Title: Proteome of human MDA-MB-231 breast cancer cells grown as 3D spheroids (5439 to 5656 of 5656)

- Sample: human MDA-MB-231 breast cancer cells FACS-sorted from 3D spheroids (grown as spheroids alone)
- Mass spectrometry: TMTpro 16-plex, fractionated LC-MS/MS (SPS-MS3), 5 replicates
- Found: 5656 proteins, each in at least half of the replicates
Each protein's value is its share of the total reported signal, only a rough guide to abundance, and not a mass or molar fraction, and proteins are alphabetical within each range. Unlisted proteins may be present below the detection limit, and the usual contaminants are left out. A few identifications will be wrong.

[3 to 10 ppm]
- ABCB6 ATP-binding cassette sub-family B member 6
- ACOT11 Acyl-coenzyme A thioesterase 11
- ADAT1 tRNA-specific adenosine deaminase 1
- AKR1B10 Aldo-keto reductase family 1 member B10
- ANGEL1 Protein angel homolog 1
- ANKRD35 Ankyrin repeat domain-containing protein 35
- ANO10 Anoctamin-10
- APOBEC3B DNA dC->dU-editing enzyme APOBEC-3B
- ARHGAP11A Rho GTPase-activating protein 11A
- ARHGAP24 Rho GTPase-activating protein 24
- ARHGEF10L Rho guanine nucleotide exchange factor 10-like protein
- ARMCX5 Armadillo repeat-containing X-linked protein 5
- ARSA Arylsulfatase A
- ATP11C Phospholipid-transporting ATPase IG
- ATRN Attractin
- BCL2L11 Bcl-2-like protein 11
- BRMS1 Breast cancer metastasis-suppressor 1
- BTBD10 BTB/POZ domain-containing protein 10
- CBFA2T2 Protein CBFA2T2
- CCDC120 Coiled-coil domain-containing protein 120
- CCNB2 G2/mitotic-specific cyclin-B2
- CCNL1 Cyclin-L1
- CDC26 Anaphase-promoting complex subunit CDC26
- CDK18 Cyclin-dependent kinase 18
- CELSR1 Cadherin EGF LAG seven-pass G-type receptor 1
- CEP95 Centrosomal protein of 95 kDa
- CFAP36 Cilia- and flagella-associated protein 36
- CFAP410 Cilia- and flagella-associated protein 410
- CHURC1 Protein Churchill
- CLDN3 Claudin-3
- COBL Protein cordon-bleu
- COL16A1 Collagen alpha-1(XVI) chain
- COPRS Coordinator of PRMT5 and differentiation stimulator
- CPM Carboxypeptidase M
- CTNND2 Catenin delta-2
- CYGB Cytoglobin
- CYP51A1 Lanosterol 14-alpha demethylase
- DCAF15 DDB1- and CUL4-associated factor 15
- DDC Aromatic-L-amino-acid decarboxylase
- DHRS7 Dehydrogenase/reductase SDR family member 7
- DHX34 Probable ATP-dependent RNA helicase DHX34
- DMWD Dystrophia myotonica WD repeat-containing protein
- DPH6 Diphthine--ammonia ligase
- DTX3 Probable E3 ubiquitin-protein ligase DTX3
- DYRK1B Dual specificity tyrosine-phosphorylation-regulated kinase 1B
- EFR3A Protein EFR3 homolog A
- ENDOV Endonuclease V
- EOLA2 Protein EOLA2
- EPC2 Enhancer of polycomb homolog 2
- ERGIC3 Endoplasmic reticulum-Golgi intermediate compartment protein 3
- ESPN Espin
- ESRRA Steroid hormone receptor ERR1
- EXTL2 Exostosin-like 2
- EYA3 Protein phosphatase EYA3
- FAAP100 Fanconi anemia core complex-associated protein 100
- FADS2 Acyl-CoA 6-desaturase
- FAM136A Protein FAM136A
- FAM174B Membrane protein FAM174B
- FAM177A1 Protein FAM177A1
- FAM234A Protein FAM234A
- FBXL19 F-box/LRR-repeat protein 19
- FEZ2 Fasciculation and elongation protein zeta-2
- FGFR1 Fibroblast growth factor receptor 1
- FHOD3 FH1/FH2 domain-containing protein 3
- GALNT5 Polypeptide N-acetylgalactosaminyltransferase 5
- GAREM1 GRB2-associated and regulator of MAPK protein 1
- GFOD2 Glucose-fructose oxidoreductase domain-containing protein 2
- GGT5 Glutathione hydrolase 5 proenzyme
- GON4L GON-4-like protein
- GORAB RAB6-interacting golgin
- GPD1 Glycerol-3-phosphate dehydrogenase [NAD(+)], cytoplasmic
- HEMGN Hemogen
- HPDL 4-hydroxyphenylpyruvate dioxygenase-like protein
- HYCC2 Hyccin 2
- INPP4A Inositol polyphosphate-4-phosphatase type I A
- KALRN Kalirin
- KCNAB2 Voltage-gated potassium channel subunit beta-2
- KLHL20 Kelch-like protein 20
- KLHL22 Kelch-like protein 22
- KLRG2 Killer cell lectin-like receptor subfamily G member 2
- KRIT1 Krev interaction trapped protein 1
- LAMTOR5 Ragulator complex protein LAMTOR5
- LAPTM5 Lysosomal-associated transmembrane protein 5
- LCN6 Epididymal-specific lipocalin-6
- LIAS Lipoyl synthase, mitochondrial
- LIN52 Protein lin-52 homolog
- LNX1 E3 ubiquitin-protein ligase LNX
- LPL Lipoprotein lipase
- LPXN Leupaxin
- LRP10 Low-density lipoprotein receptor-related protein 10
- MAN2A2 Alpha-mannosidase 2x
- MAOB Amine oxidase [flavin-containing] B
- MAP2 Microtubule-associated protein 2
- MAP2K6 Dual specificity mitogen-activated protein kinase kinase 6
- MAP2K7 Dual specificity mitogen-activated protein kinase kinase 7
- MAP3K1 Mitogen-activated protein kinase kinase kinase 1
- MAP3K5 Mitogen-activated protein kinase kinase kinase 5
- MAP3K6 Mitogen-activated protein kinase kinase kinase 6
- MAPKAP1 Target of rapamycin complex 2 subunit MAPKAP1
- MBD1 Methyl-CpG-binding domain protein 1
- MCRS1 Microspherule protein 1
- MDM2 E3 ubiquitin-protein ligase Mdm2
- METTL21A Protein N-lysine methyltransferase METTL21A
- MEX3B RNA-binding protein MEX3B
- MGST2 Microsomal glutathione S-transferase 2
- MLST8 Target of rapamycin complex subunit LST8
- MREG Melanoregulin
- NAV2 Neuron navigator 2
- NHEJ1 Non-homologous end-joining factor 1
- OFD1 Centriole and centriolar satellite protein OFD1
- PACS2 Phosphofurin acidic cluster sorting protein 2
- PCDH15 Protocadherin-15
- PCDHGA4 Protocadherin gamma-A4
- PDSS2 All trans-polyprenyl-diphosphate synthase PDSS2
- PGGHG Protein-glucosylgalactosylhydroxylysine glucosidase
- PHAF1 Phagosome assembly factor 1
- PHF13 PHD finger protein 13
- PHKA1 Phosphorylase b kinase regulatory subunit alpha, skeletal muscle isoform
- PICK1 PRKCA-binding protein
- PIGK GPI-anchor transamidase
- PISD Phosphatidylserine decarboxylase proenzyme, mitochondrial
- PITPNC1 Cytoplasmic phosphatidylinositol transfer protein 1
- POLD4 DNA polymerase delta subunit 4
- PPFIA3 Liprin-alpha-3
- PPP1R16A Protein phosphatase 1 regulatory subunit 16A
- PPP2R2B Serine/threonine-protein phosphatase 2A 55 kDa regulatory subunit B beta isoform
- PRKX cAMP-dependent protein kinase catalytic subunit PRKX
- PRR12 Proline-rich protein 12
- PSMC3IP Homologous-pairing protein 2 homolog
- PTBP2 Polypyrimidine tract-binding protein 2
- PTRH2 Peptidyl-tRNA hydrolase 2, mitochondrial
- PWWP3A PWWP domain-containing DNA repair factor 3A
- R3HCC1L Coiled-coil domain-containing protein R3HCC1L
- RAB11FIP2 Rab11 family-interacting protein 2
- RAB11FIP4 Rab11 family-interacting protein 4
- RAB28 Ras-related protein Rab-28
- RAB3IP Rab-3A-interacting protein
- RAP1GAP2 Rap1 GTPase-activating protein 2
- RAPGEF5 Rap guanine nucleotide exchange factor 5
- RBFA Putative ribosome-binding factor A, mitochondrial
- RER1 Protein RER1
- RHOT2 Mitochondrial Rho GTPase 2
- RMI1 RecQ-mediated genome instability protein 1
- RPEL1 Ribulose-phosphate 3-epimerase-like protein 1
- RPS6KC1 Ribosomal protein S6 kinase delta-1
- SDCCAG8 Serologically defined colon cancer antigen 8
- SDK1 Protein sidekick-1
- SEC11A Signal peptidase complex catalytic subunit SEC11A
- SELENOM Selenoprotein M
- SEPSECS O-phosphoseryl-tRNA(Sec) selenium transferase
- SIAH2 E3 ubiquitin-protein ligase SIAH2
- SLC20A2 Sodium-dependent phosphate transporter 2
- SLC35C1 GDP-fucose transporter 1
- SLC38A1 Sodium-coupled neutral amino acid symporter 1
- SLC39A14 Metal cation symporter ZIP14
- SLC9A1 Sodium/hydrogen exchanger 1
- SLFN11 Schlafen family member 11
- SMAD5 Mothers against decapentaplegic homolog 5
- SMAGP Small cell adhesion glycoprotein
- SMCR8 Guanine nucleotide exchange protein SMCR8
- SNAPC4 snRNA-activating protein complex subunit 4
- SPATA2 Spermatogenesis-associated protein 2
- SPDEF SAM pointed domain-containing Ets transcription factor
- ST6GALNAC2 Alpha-N-acetylgalactosaminide alpha-2,6-sialyltransferase 2
- STAP2 Signal-transducing adaptor protein 2
- STON1 Stonin-1
- STRADA STE20-related kinase adapter protein alpha
- STX1A Syntaxin-1A
- SYT7 Synaptotagmin-7
- SZT2 KICSTOR complex protein SZT2
- TAF6L TAF6-like RNA polymerase II p300/CBP-associated factor-associated factor 65 kDa subunit 6L
- TCEAL1 Transcription elongation factor A protein-like 1
- TCIRG1 V-type proton ATPase 116 kDa subunit a 3
- THNSL2 Threonine synthase-like 2
- TLR2 Toll-like receptor 2
- TMCC1 Transmembrane and coiled-coil domains protein 1
- TMEM230 Transmembrane protein 230
- TMEM268 Transmembrane protein 268
- TOR2A Torsin-2A
- TRAF4 TNF receptor-associated factor 4
- TRIM41 E3 ubiquitin-protein ligase TRIM41
- TTC21B Tetratricopeptide repeat protein 21B
- TTC28 Tetratricopeptide repeat protein 28
- TTC7A Tetratricopeptide repeat protein 7A
- TTLL5 Tubulin polyglutamylase TTLL5
- TUBB2B Tubulin beta-2B chain
- TXNL4A Thioredoxin-like protein 4A
- VLDLR Very low-density lipoprotein receptor
- VPS26C Vacuolar protein sorting-associated protein 26C
- VPS35L VPS35 endosomal protein-sorting factor-like
- VRK2 Serine/threonine-protein kinase VRK2
- VRK3 Serine/threonine-protein kinase VRK3
- WDR35 WD repeat-containing protein 35
- XPC DNA repair protein complementing XP-C cells
- XPO6 Exportin-6
- ZBED1 E3 SUMO-protein ligase ZBED1
- ZBTB38 Zinc finger and BTB domain-containing protein 38
- ZCCHC10 Zinc finger CCHC domain-containing protein 10
- ZHX1 Zinc fingers and homeoboxes protein 1
- ZKSCAN1 Zinc finger protein with KRAB and SCAN domains 1
- ZNF784 Zinc finger protein 784
- ZNF800 Zinc finger protein 800
- ZNG1A Zinc-regulated GTPase metalloprotein activator 1A
- ZSWIM8 Zinc finger SWIM domain-containing protein 8

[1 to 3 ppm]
- ARHGAP44 Rho GTPase-activating protein 44
- CAPN9 Calpain-9
- CCN3 CCN family member 3
- CRYBA4 Beta-crystallin A4
- EFCAB5 EF-hand calcium-binding domain-containing protein 5
- FHIP2B FHF complex subunit HOOK-interacting protein 2B
- FKBP11 Peptidyl-prolyl cis-trans isomerase FKBP11
- FXYD3 FXYD domain-containing ion transport regulator 3
- GPATCH2 G patch domain-containing protein 2
- MBNL3 Muscleblind-like protein 3
- SIX3 Homeobox protein SIX3
- SPINT1 Kunitz-type protease inhibitor 1
- THEM6 Protein THEM6
- TTC14 Tetratricopeptide repeat protein 14